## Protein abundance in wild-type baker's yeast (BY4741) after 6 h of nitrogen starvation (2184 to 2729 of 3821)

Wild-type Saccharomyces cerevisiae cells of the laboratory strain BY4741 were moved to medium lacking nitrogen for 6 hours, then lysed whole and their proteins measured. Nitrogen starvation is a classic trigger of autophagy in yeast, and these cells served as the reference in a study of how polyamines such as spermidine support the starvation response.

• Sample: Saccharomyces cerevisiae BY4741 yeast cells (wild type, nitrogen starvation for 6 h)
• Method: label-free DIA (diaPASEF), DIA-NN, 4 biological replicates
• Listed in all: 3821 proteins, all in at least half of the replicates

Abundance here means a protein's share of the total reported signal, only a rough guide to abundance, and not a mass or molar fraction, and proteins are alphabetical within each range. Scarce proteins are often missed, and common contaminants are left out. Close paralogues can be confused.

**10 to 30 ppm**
Aminodeoxychorismate synthase (ABZ1); Aminodeoxychorismate lyase (ABZ2); Assembly-complementing factor 4 (ACF4); SAGA complex subunit ADA2 (ADA2); Alcohol dehydrogenase 2 (ADH2); Protein AFG1 (AFG1); ATPase family gene 2 protein (AFG2); Alanine--glyoxylate aminotransferase 1 (AGX1); Apoptosis-inducing factor 1 (AIF1); Altered inheritance of mitochondria protein 19, mitochondrial (AIM19); Altered inheritance of mitochondria protein 36, mitochondrial (AIM36); Altered inheritance of mitochondria protein 46, mitochondrial (AIM46); Tubulin-specific chaperone B (ALF1); Chitobiosyldiphosphodolichol beta-mannosyltransferase (ALG1); Dolichyl pyrophosphate Glc1Man9GlcNAc2 alpha-1,3-glucosyltransferase (ALG8).
Arrestin-related trafficking adapter 3 (ALY2); Peroxisomal adenine nucleotide transporter 1 (ANT1); AP-2 complex subunit beta (APL1); AP-2 complex subunit alpha (APL3); AP-3 complex subunit mu (APM3); AP-2 complex subunit mu (APM4); AP-2 complex subunit sigma (APS2); Probable NADPH:adrenodoxin oxidoreductase, mitochondrial (ARH1); ADP-ribosylation factor-like protein 3 (ARL3); Arrestin-related trafficking adapter 5 (ART5); Activator of stress genes 1 (ASG1); Protein AST1 (AST1); Arginyl-tRNA--protein transferase 1 (ATE1); Autophagy-related protein 20 (ATG20); PtdIns3K complex I subunit atg38 (ATG38).
Ubiquitin-like modifier-activating enzyme ATG7 (ATG7); Mitochondrial ATPase complex subunit ATP10 (ATP10); ATP synthase subunit delta, mitochondrial (ATP16); Late secretory pathway protein AVL9 (AVL9); Vacuolar amino acid transporter 3 (AVT3); Barrierpepsin (BAR1); Protein BCH2 (BCH2); GTPase-activating protein BEM3 (BEM3); Protein transport protein BET1 (BET1); Geranylgeranyl transferase type-2 subunit beta (BET2); Nuclear fusion protein BIK1 (BIK1); Biogenesis of lysosome-related organelles complex 1 subunit BLI1 (BLI1); Kynurenine 3-monooxygenase (BNA4); BEM1-interacting protein 2 (BOI2); Biotin--protein ligase (BPL1).
Pre-mRNA-splicing helicase BRR2 (BRR2); Putative pyridoxal kinase BUD16 (BUD16); Inhibitory regulator protein BUD2/CLA2 (BUD2); U3 small nucleolar RNA-associated protein 16 (BUD21); Bud site selection protein 22 (BUD22); Bud site selection protein 3 (BUD3); Bud site selection protein 6 (BUD6); Transcription factor BYE1 (BYE1); Dephospho-CoA kinase CAB5 (CAB5); Carnitine O-acetyltransferase, mitochondrial (CAT2); 5-demethoxyubiquinone hydroxylase, mitochondrial (CAT5); Serine/threonine-protein kinase CBK1 (CBK1); Tyrosine-protein phosphatase CDC14 (CDC14); Cell division control protein 24 (CDC24); General negative regulator of transcription subunit 2 (CDC36).
Cell division control protein 42 (CDC42); Protein CFT1 (CFT1); Cleavage factor two protein 2 (CFT2); Chitin biosynthesis protein CHS6 (CHS6); Histone H2A.Z-specific chaperone CHZ1 (CHZ1); Calnexin homolog (CNE1); Conserved oligomeric Golgi complex subunit 1 (COG1); Conserved oligomeric Golgi complex subunit 4 (COG4); Conserved oligomeric Golgi complex subunit 6 (COG6); Cytochrome c oxidase assembly protein COX11, mitochondrial (COX11); Probable S-adenosylmethionine-dependent methyltransferase CRG1 (CRG1); Congo red hypersensitive protein 1 (CRH1); Secreted protein CSS1 (CSS1/HPF1); ATF/CREB activator 2 (CST6); Coupling of ubiquitin conjugation to ER degradation protein 1 (CUE1).
Cold sensitive U2 snRNA suppressor 1 (CUS1); Pre-mRNA-splicing factor CWC2 (CWC2); L-lactate dehydrogenase (cytochrome) (CYB2); Holocytochrome-c1 synthase (CYT2); Allantoinase (DAL1); Damage response protein 1 (DAP1); ATP-dependent RNA helicase DBP6 (DBP6); Phosphatase DCR2 (DCR2); DNA damage-inducible protein 1 (DDI1); Transcriptional regulatory protein DEP1 (DEP1); Broad-range acid phosphatase DET1 (DET1); Serine--tRNA ligase, mitochondrial (DIA4); E3 ubiquitin-protein ligase DMA2 (DMA2); Protein DML1 (DML1); Protein DOS2 (DOS2).
DNA polymerase epsilon subunit B (DPB2); 2-(3-amino-3-carboxypropyl)histidine synthase subunit 1 (DPH1); Glucan endo-1,3-beta-D-glucosidase 1 (DSE4); DUB-associated factor 1 (DUF1); tRNA-dihydrouridine(47) synthase [NAD(P)(+)] (DUS3); tRNA-dihydrouridine(20a/20b) synthase [NAD(P)+] (DUS4); Chromatin modification-related protein EAF3 (EAF3); 3,2-trans-enoyl-CoA isomerase (ECI1); Shuttling pre-60S factor ECM1 (ECM1); Inactive metallocarboxypeptidase ECM14 (ECM14); Protein ECM25 (ECM25); Protein ECM3 (ECM3); Ergosteryl-beta-glucosidase (EGH1); Protein EGO2 (EGO2); Elongator complex protein 4 (ELP4).
Elongator complex protein 6 (ELP6); Protein EMP46 (EMP46); Epsin-5 (ENT5); Probable oxidoreductase ENV9 (ENV9); Delta(7)-sterol 5(6)-desaturase ERG3 (ERG3); Lanosterol synthase ERG7 (ERG7); Protein ERP5 (ERP5); Exocyst complex component EXO70 (EXO70); 5-formyltetrahydrofolate cyclo-ligase (FAU1); Cytosine deaminase (FCY1); Ferulic acid decarboxylase 1 (FDC1); Iron transport multicopper oxidase FET3 (FET3); Flavin carrier protein 2 (FLC2); Protein FMP27, mitochondrial (FMP27); Protein FMP42 (FMP42).
Dihydrofolate synthetase (FOL3); Flippase kinase 1 (FPK1); Mitogen-activated protein kinase FUS3 (FUS3); Small ribosomal subunit protein mS41 (FYV4); Protein FYV8 (FYV8); Galactokinase (GAL1); Translation initiation factor eIF2B subunit gamma (GCD1); eIF-2-alpha kinase GCN2 (GCN2); Phosphatidylglycerophosphatase GEP4, mitochondrial (GEP4); Golgi to ER traffic protein 2 (GET2); GID complex subunit 7 (GID7); Prefoldin subunit 4 (GIM3); Protein GIR2 (GIR2); mRNA export factor GLE2 (GLE2); Nitrogen regulatory protein GLN3 (GLN3).
EKC/KEOPS complex subunit GON7 (GON7); Glycerophosphocholine acyltransferase 1 (GPC1); GPI transamidase component GPI17 (GPI17); SCF E3 ubiquitin ligase complex F-box protein GRR1 (GRR1); GTP-binding protein GTR2 (GTR2); Probable guanine deaminase (GUD1); GTPase-activating protein GYP1 (GYP1); GTPase-activating protein GYP7 (GYP7); ATP-dependent RNA helicase HCA4 (HCA4); HDA1 complex subunit 2 (HDA2); Inner nuclear membrane protein HEH2 (HEH2); Uroporphyrinogen decarboxylase (HEM12); Porphobilinogen deaminase (HEM3); Uroporphyrinogen-III synthase (HEM4); Acetyl-CoA carboxylase, mitochondrial (HFA1).
HAT1-interacting factor 1 (HIF1); Histidinol-phosphatase (HIS2); Histone deacetylase HOS3 (HOS3); THO complex subunit HPR1 (HPR1); Casein kinase I homolog HRR25 (HRR25); Class E vacuolar protein-sorting machinery protein HSE1 (HSE1); U2 snRNP component HSH155 (HSH155); SVP1-like protein 2 (HSV2); Histone H2B.2 (HTB2); High temperature lethal protein 1 (HTL1); Proline-rich protein HUA1 (HUA1); Protein ICE2 (ICE2); Vacuolar membrane-associated protein IML1 (IML1); Sugar utilization regulatory protein IMP2 (IMP2'); Inositol monophosphatase 1 (INM1).
Inositol monophosphatase 2 (INM2); ISWI one complex protein 4 (IOC4); Inhibitory regulator protein IRA1 (IRA1); Increased recombination centers protein 15 (IRC15); Cohesin subunit SCC3 (IRR1); ISWI chromatin-remodeling complex ATPase ISW2 (ISW2); Myo-inositol transporter 1 (ITR1); tRNA N6-adenosine threonylcarbamoyltransferase (KAE1); Inositol hexakisphosphate kinase 1 (KCS1); Inositol phosphorylceramide synthase regulatory subunit KEI1 (KEI1); Kelch repeat-containing protein 3 (KEL3); Serine/threonine-protein kinase KIC1 (KIC1); Serine/threonine protein kinase KIN1 (KIN1); Dual specificity protein kinase KNS1 (KNS1); Target of rapamycin complex 1 subunit KOG1 (KOG1).
Killer toxin-resistance protein 5 (KRE5); Cell wall synthesis protein KRE9 (KRE9); AP-1 accessory protein LAA1 (LAA1); Ceramide synthase LAC1 (LAC1); Ceramide synthase LAG1 (LAG1); Cullin-associated NEDD8-dissociated protein 1 homolog (LAG2); Membrane-anchored lipid-binding protein LAM6 (LAM6); GPI ethanolamine phosphate transferase 2 (LAS21); Dihydrosphingosine 1-phosphate phosphatase LCB3 (LCB3); U3 small nucleolar ribonucleoprotein protein LCP5 (LCP5); Protein LDB19 (LDB19); Endoplasmic reticulum junction formation protein lunapark (LNP1); Lysophosphatidic acid:oleoyl-CoA acyltransferase 1 (LOA1); NAD(P)H-dependent FMN reductase LOT6 (LOT6); Rho-GTPase-activating protein LRG1 (LRG1).
LSM1-LSM7 complex subunit LSM1 (LSM1); LSM complex subunit LSM3 (LSM3); Protein LTO1 (LTO1); Protein LTV1 (LTV1); Spindle assembly checkpoint component MAD1 (MAD1); Protein MAK32 (MAK32); Protein MAM3 (MAM3); DNA replication licensing factor MCM7 (MCM7); ATP-dependent permease MDL2, mitochondrial (MDL2); Mediator of RNA polymerase II transcription subunit 11 (MED11); Mediator of RNA polymerase II transcription subunit 6 (MED6); Mediator of RNA polymerase II transcription subunit 7 (MED7); Homocysteine/cysteine synthase (MET17); Mitochondrial inner membrane i-AAA protease supercomplex subunit MGR1 (MGR1); Mitochondrial inner membrane i-AAA protease supercomplex subunit MGR3 (MGR3).
Large ribosomal subunit protein mL67 (MHR1); MICOS complex subunit MIC19 (MIC19); MICOS subunit MIC26 (MIC26); MICOS complex subunit MIC27 (MIC27); Negative regulator of RAS-cAMP pathway (MKS1); Maintenance of mitochondrial morphology protein 1 (MMM1); Mitochondrial metal transporter 1 (MMT1); Mannosyltransferase regulator 4 (MNN4); Endoplasmic reticulum mannosyl-oligosaccharide 1,2-alpha-mannosidase (MNS1); tRNA dimethylallyltransferase (MOD5); Protein yippee-like MOH1 (MOH1); Multiple RNA-binding domain-containing protein 1 (MRD1); Small ribosomal subunit protein bS6m (MRP17); Large ribosomal subunit protein uL23m (MRP20); Large ribosomal subunit protein mL50 (MRPL13).
Large ribosomal subunit protein uL16m (MRPL16); Large ribosomal subunit protein uL11m (MRPL19); Large ribosomal subunit protein uL22m (MRPL22); Large ribosomal subunit protein uL13m (MRPL23); Large ribosomal subunit protein bL28m (MRPL24); Large ribosomal subunit protein mL59 (MRPL25); Large ribosomal subunit protein mL41 (MRPL27); Large ribosomal subunit protein uL14m (MRPL38); Large ribosomal subunit protein bL33m (MRPL39); Large ribosomal subunit protein uL6m (MRPL6); Large ribosomal subunit protein bL17m (MRPL8); Large ribosomal subunit protein uL3m (MRPL9); Small ribosomal subunit protein uS12m (MRPS12); Small ribosomal subunit protein bS16m (MRPS16); Small ribosomal subunit protein uS5m (MRPS5).
Mitochondrial RNA-splicing protein MRS4 (MRS4); Probable zinc transporter MSC2 (MSC2); Aspartate--tRNA ligase, mitochondrial (MSD1); Phenylalanine--tRNA ligase, mitochondrial (MSF1); DNA mismatch repair protein MSH6 (MSH6); Protein MSO1 (MSO1); Multicopy suppressor of SEC21 protein 28 (MST28); Tryptophan--tRNA ligase, mitochondrial (MSW1); Mitochondrial transcription factor 1 (MTF1); Mitochondrial GTPase 1 (MTG1); Protein MUK1 (MUK1); Protein MUM2 (MUM2); Nuclear polyadenylated RNA-binding protein NAB2 (NAB2); Small ribosomal subunit protein uS4m (NAM9); Cytosolic Fe-S cluster assembly factor NAR1 (NAR1).
Putative N-terminal acetyltransferase 2 (NAT2); N-terminal acetyltransferase B complex catalytic subunit NAT3 (NAT3); External NADH-ubiquinone oxidoreductase 2, mitochondrial (NDE2); Phospholipid-transporting ATPase NEO1 (NEO1); SAGA complex subunit NGG1 (NGG1); Inner kinetochore subunit NKP1 (NKP1); Nonsense-mediated mRNA decay protein 2 (NMD2); Nucleolar GTP-binding protein 2 (NOG2); Ribosome biogenesis protein 15 (NOP15); Nucleolar protein 4 (NOP4); Ribosome biogenesis protein NOP53 (NOP53); 60S ribosome subunit biogenesis protein NOP8 (NOP8); Nitrogen permease regulator 3 (NPR3); NAD-capped RNA hydrolase NPY1 (NPY1); Ribosome biogenesis protein NSA2 (NSA2).
Non-structural maintenance of chromosome element 3 (NSE3); Lysophospholipase NTE1 (NTE1); Nucleoporin NUP49/NSP49 (NUP49); Nucleoporin NUP84 (NUP84); Mediator of RNA polymerase II transcription subunit 5 (NUT1); Mediator of RNA polymerase II transcription subunit 10 (NUT2); Vacuolar v-SNARE NYV1 (NYV1); Initiation-specific alpha-1,6-mannosyltransferase (OCH1); Pleckstrin homology domain protein OPY1 (OPY1); Oxysterol-binding protein homolog 3 (OSH3); Ubiquitin thioesterase OTU1 (OTU1); Protein PAM1 (PAM1); PAN2-PAN3 deadenylation complex subunit PAN3 (PAN3); Poly(A) RNA polymerase protein 2 (PAP2); PAB1-binding protein 2 (PBP2).
Probable tubulin--tyrosine ligase PBY1 (PBY1); PHO85 cyclin-6 (PCL6); 3',5'-cyclic-nucleotide phosphodiesterase 1 (PDE1); NuA3 HAT complex component PDP3 (PDP3); Peflin (PEF1); Carboxypeptidase Y-deficient protein 8 (PEP8); Mitochondrial protein PET191 (PET191); Peroxisomal biogenesis factor 3 (PEX3); Probable prephenate dehydratase (PHA2); Phosphate metabolism protein 7 (PHM7); Regulatory protein PHO2 (PHO2); Phosphate system positive regulatory protein PHO81 (PHO81); E3 ubiquitin-protein ligase PIB1 (PIB1); Glutamine sensor PIB2 (PIB2); Protein kinase C-like 1 (PKC1).
[Pyruvate dehydrogenase (acetyl-transferring)] kinase 2, mitochondrial (PKP2); Phosducin-like protein 1 (PLP1); Probable phosphoglycerate mutase PMU1 (PMU1); Purine nucleoside phosphorylase (PNP1); ADP-ribose 1''-phosphate phosphatase (POA1); Nicotinamide mononucleotide adenylyltransferase (POF1); DNA polymerase alpha subunit B (POL12); DNA polymerase delta small subunit (POL31); Nucleoporin POM34 (POM34); Ribonucleases P/MRP protein subunit POP6 (POP6); Leucine carboxyl methyltransferase 1 (PPM1); DNA primase small subunit (PRI1); Pre-mRNA-processing factor 19 (PRP19); Pre-mRNA-splicing ATP-dependent RNA helicase PRP28 (PRP28); U4/U6 small nuclear ribonucleoprotein PRP4 (PRP4).
Pre-mRNA-processing protein PRP40 (PRP40); Phosphatidylserine decarboxylase proenzyme 1, mitochondrial (PSD1); Serine/threonine-protein kinase PSK1 (PSK1); Pre-tRNA-processing protein PTA1 (PTA1); Protein phosphatase 2C homolog 1 (PTC1); Protein phosphatase 2C homolog 4 (PTC4); Protein PTI1 (PTI1); Tyrosine-protein phosphatase 1 (PTP1); tRNA pseudouridine synthase 4 (PUS4); 2-hydroxyacyl-CoA lyase (PXP1); Peroxisomal protein 2 (PXP2); Cytochrome b-c1 complex subunit 6, mitochondrial (QCR6); Flap endonuclease 1 (RAD27); Trans-acting factor D (RAF1); Protein farnesyltransferase subunit beta (RAM1).
Regulator of V-ATPase in vacuolar membrane protein 1 (RAV1); Bud site selection protein RAX1 (RAX1); Coatomer subunit zeta (RET3); Rho-type GTPase-activating protein 2 (RGA2); Mediator of RNA polymerase II transcription subunit 14 (RGR1); GTP-binding protein RHO2 (RHO2); GTP-binding protein RHO4 (RHO4); GTP cyclohydrolase-2 (RIB1); pH-response regulator protein palA/RIM20 (RIM20); Pre-rRNA-processing protein RIX1 (RIX1); Ribosomal lysine N-methyltransferase 1 (RKM1); Sporulation protein RMD1 (RMD1); RNA-binding protein RMD9, mitochondrial (RMD9); Large ribosomal subunit protein uL2m (RML2); Reduced meiotic recombination protein 1 (RMR1).
RNA exonuclease 1 (RNH70); Ribonuclease 3 (RNT1); Mediator of RNA polymerase II transcription subunit 19 (ROX3); Non-SCF-type F-box protein ROY1 (ROY1); DNA-directed RNA polymerases I, II, and III subunit RPABC4 (RPC10); DNA-directed RNA polymerase III subunit RPC10 (RPC11); DNA-directed RNA polymerase III subunit RPC8 (RPC25); Large ribosomal subunit protein eL14B (RPL14B); Large ribosomal subunit protein eL22B (RPL22B); Ribonuclease P protein component, mitochondrial (RPM2); Small ribosomal subunit protein eS10A (RPS10A); Ribosome quality control complex subunit 1 (RQC1); Serine/threonine-protein phosphatase 2A activator 2 (RRD2); rRNA biogenesis protein RRP36 (RRP36); Exosome complex exonuclease RRP6 (RRP6).
Ribosomal RNA-processing protein 7 (RRP7); Regulator of ribosome biosynthesis (RRS1); Outer spore wall protein RRT8 (RRT8); Chromatin structure-remodeling complex protein RSC30 (RSC30); Small ribosomal subunit protein mS35 (RSM24); Small ribosomal subunit protein mS46 (RSM28); Restriction of telomere capping protein 5 (RTC5); Retrograde regulation protein 3 (RTG3); tRNA (34-2'-O)-methyltransferase regulator RTT10 (RTT10); Regulator of Ty1 transposition protein 102 (RTT102); GRIP domain-containing protein RUD3 (RUD3); Transcriptional regulatory protein RXT2 (RXT2); S-adenosylmethionine permease SAM3 (SAM3); Sorting assembly machinery 35 kDa subunit (SAM35); Sorting assembly machinery 37 kDa subunit (SAM37).
Sister chromatid cohesion protein 2 (SCC2); Protein SCM4 (SCM4); Ceramide very long chain fatty acid hydroxylase SCS7 (SCS7); Glycerol-3-phosphate O-acyltransferase 1 (SCT1); Probable family 17 glucosidase SCW10 (SCW10); Transcriptional regulatory protein SDS3 (SDS3); SEH-associated protein 4 (SEA4); Exocyst complex component SEC15 (SEC15); Protein transport protein SEC20 (SEC20); Coatomer subunit epsilon (SEC28); Exocyst complex component SEC5 (SEC5); Translocation protein SEC62 (SEC62); Exocyst complex component SEC8 (SEC8); Helicase SEN1 (SEN1); Histone-lysine N-methyltransferase, H3 lysine-36 specific (SET2).
SET domain-containing protein 3 (SET3); Histone-lysine N-methyltransferase SET5 (SET5); Protein transport protein SFT1 (SFT1); Suppressor of glycerol defect protein 1 (SGD1); Membrane-anchored lipid-binding protein SIP3 (SIP3); Regulatory protein SIR3 (SIR3); Serine/threonine-protein kinase SKS1 (SKS1); Chitin synthase regulator SKT5 (SKT5); Protein SLF1 (SLF1); Mitogen-activated protein kinase SLT2/MPK1 (SLT2); Structural maintenance of chromosomes protein 2 (SMC2); Structural maintenance of chromosomes protein 6 (SMC6); Small nuclear ribonucleoprotein F (SMX3); Kinesin-related protein SMY1 (SMY1); Protein SMY2 (SMY2).
HSP70 co-chaperone SNL1 (SNL1); Pyridoxal 5'-phosphate synthase subunit SNO1 (SNO1); Probable glutathione-independent glyoxalase SNO4 (SNO4/HSP33/HSP32); Probable DNA-binding protein SNT1 (SNT1); Pre-mRNA-splicing factor SNU114 (SNU114); 23 kDa U4/U6.U5 small nuclear ribonucleoprotein component (SNU23); U1 small nuclear ribonucleoprotein component SNU71 (SNU71); Protein SOK1 (SOK1); 27S pre-rRNA (guanosine(2922)-2'-O)-methyltransferase (SPB1); DASH complex subunit SPC34 (SPC34); Spindle pole body component SPC42 (SPC42); TATA-box-binding protein (SPT15); SAGA complex subunit SPT8 (SPT8); Mediator of RNA polymerase II transcription subunit 17 (SRB4); Protein SRN2 (SRN2).
Lethal(2) giant larvae protein homolog SRO7 (SRO7); ATP-dependent DNA helicase SRS2 (SRS2); Sulfiredoxin (SRX1); MAP kinase kinase kinase SSK2 (SSK2); Protein SST2 (SST2); Protein STE50 (STE50); Serine/threonine-protein kinase STE7 (STE7); Transcription factor STP2 (STP2); Threonylcarbamoyl-AMP synthase (SUA5); Transcription initiation factor IIB (SUA7); Auxilin-like clathrin uncoating factor SWA2 (SWA2); Regulatory protein SWI6 (SWI6); SWI/SNF global transcription activator complex subunit SWP82 (SWP82); Protein SYG1 (SYG1); Syntaxin-8 (SYN8).
SAGA complex/transcription factor TFIID complex subunit TAF9 (TAF9); NADPH-dependent diflavin oxidoreductase 1 (TAH18); Cell morphogenesis protein PAG1 (TAO3); Serine/threonine-protein kinase TDA1 (TDA1); Putative oxidoreductase TDA3 (TDA3); Telomere length regulation protein TEL2 (TEL2); General transcription and DNA repair factor IIH subunit TFB2 (TFB2); General transcription and DNA repair factor IIH subunit TFB4 (TFB4); Transcription factor tau 131 kDa subunit (TFC4); Transcription factor tau 55 kDa subunit (TFC7); Transcription initiation factor IIF subunit beta (TFG2); Triacylglycerol lipase 4 (TGL4); THO complex subunit 2 (THO2); THO complex subunit THP2 (THP2); Mitochondrial import inner membrane translocase subunit TIM54 (TIM54).
t-SNARE affecting a late Golgi compartment protein 2 (TLG2); Serine/threonine-protein kinase TOR1 (TOR1); Uncharacterized membrane protein TOS7 (TOS7); Polyamine transporter 3 (TPO3); SAGA complex/NuA4 acetyltransferase complex subunit TRA1 (TRA1); tRNA (guanine(9)-N1)-methyltransferase (TRM10); tRNA (uracil(54)-C(5))-methyltransferase (TRM2); tRNA (uracil-O(2)-)-methyltransferase (TRM44); tRNA (32-2'-O)-methyltransferase regulator TRM732 (TRM732); tRNA (guanine-N(7)-)-methyltransferase non-catalytic subunit TRM82 (TRM82); Thioredoxin reductase 2, mitochondrial (TRR2); Trafficking protein particle complex II-specific subunit 130 (TRS130); Trafficking protein particle complex subunit 31 (TRS31); Ribonuclease Z (TRZ1); 3-ketodihydrosphingosine reductase TSC10 (TSC10).
Transmembrane E3 ubiquitin-protein ligase 1 (TUL1); Golgi apparatus membrane protein TVP23 (TVP23); tRNA wybutosine-synthesizing protein 3 (TYW3); SUMO-conjugating enzyme UBC9 (UBC9); Ubiquitin carboxyl-terminal hydrolase 12 (UBP12); UBX domain-containing protein 2 (UBX2); UBX domain-containing protein 3 (UBX3); Ubiquitin ligase complex F-box protein UFO1 (UFO1); Ubiquitin-like-specific protease 1 (ULP1); Proteasome maturation factor UMP1 (UMP1); U3 small nucleolar RNA-associated protein 11 (UTP11); U3 small nucleolar RNA-associated protein 18 (UTP18); NAD(+) kinase (UTR1); Vacuole morphology and inheritance protein 14 (VAC14); Vacuolar morphogenesis protein 7 (VAM7).
Small ribosomal subunit protein uS3m (VAR1); Vacuolar basic amino acid transporter 1 (VBA1); Vacuolar basic amino acid transporter 4 (VBA4); Vacuolar cation-chloride cotransporter 1 (VHC1); Vacuolar import and degradation protein 22 (VID22); GID complex subunit 5 (VID28); GID complex subunit 1 (VID30); V-type proton ATPase subunit c'' (VMA16); V0 assembly protein 1 (VOA1); Serine/threonine-protein kinase VPS15 (VPS15); Vacuolar protein sorting-associated protein 27 (VPS27); Vacuolar protein sorting-associated protein 33 (VPS33); Phosphatidylinositol 3-kinase VPS34 (VPS34); Vacuolar protein sorting-associated protein 52 (VPS52); Vacuolar protein sorting-associated protein VTA1 (VTA1).
Vacuole transporter chaperone complex subunit 5 (VTC5); Transcriptional modulator WTM2 (WTM2); Clathrin coat assembly protein AP180B (YAP1802); Carnitine O-acetyltransferase YAT2 (YAT2); UPF0642 protein YBL028C (YBL028C); Deoxyribonuclease Tat-D (YBL055C); YAP1-binding protein 1 (YBP1); YAP1-binding protein 2 (YBP2); Probable thioesterase YBR096W (YBR096W); Casein kinase I homolog 1 (YCK1); Casein kinase I homolog 3 (YCK3); Putative uncharacterized protein YDL057W (YDL057W); SVF1-like protein YDR222W (YDR222W/YLR225C); Uncharacterized protein YDR239C (YDR239C); FAS1 domain-containing protein YDR262W (YDR262W).
Mitochondrial nicotinamide adenine dinucleotide transporter 2 (YEA6); Uncharacterized protein YEL043W (YEL043W); Endoplasmic reticulum transmembrane protein 3 (YET3); 5'-deoxynucleotidase YGK1 (YGK1); Putative uncharacterized oxidoreductase YGL039W (YGL039W); Uncharacterized protein YGL041W-A, mitochondrial (YGL041W-A); Uncharacterized protein YGL159W (YGL159W); Probable transcriptional regulatory protein HAH1 (YGR021W); Uncharacterized protein YGR122W (YGR122W); Uncharacterized protein YGR127W (YGR127W); Uncharacterized protein YHR202W (YHR202W); Protein transport protein YIF1 (YIF1); Protein YIP4 (YIP4); Uncharacterized protein YIR042C (YIR042C); Uncharacterized protein YKL023W (YKL023W).
Uncharacterized oxidoreductase YKL107W (YKL107W); Putative 6-phosphofructo-2-kinase/fructose-2,6-bisphosphatase YLR345W (YLR345W); Putative ATP-dependent RNA helicase YLR419W (YLR419W); Putative cystathionine gamma-synthase YML082W (YML082W); Uncharacterized protein YMR209C (YMR209C); Uncharacterized protein YMR295C (YMR295C); Uncharacterized protein YNL195C (YNL195C); Uncharacterized protein YOL036W (YOL036W); Probable phospholipase YOR022C, mitochondrial (YOR022C); Oligomycin resistance ATP-dependent permease YOR1 (YOR1); Uncharacterized protein YOR385W (YOR385W); Type 1 phosphatases regulator YPI1 (YPI1); Serine/threonine-protein kinase YPK1 (YPK1); Serine/threonine-protein kinase YPK2/YKR2 (YPK2); Vacuolar cation-transporting ATPase YPK9 (YPK9).
Uncharacterized protein YPL067C (YPL067C); WD repeat-containing protein YPL247C (YPL247C); GTP-binding protein YPT10 (YPT10); Endoribonuclease YSH1 (YSH1); ATPase histone chaperone YTA7 (YTA7); Protein ZDS1 (ZDS1).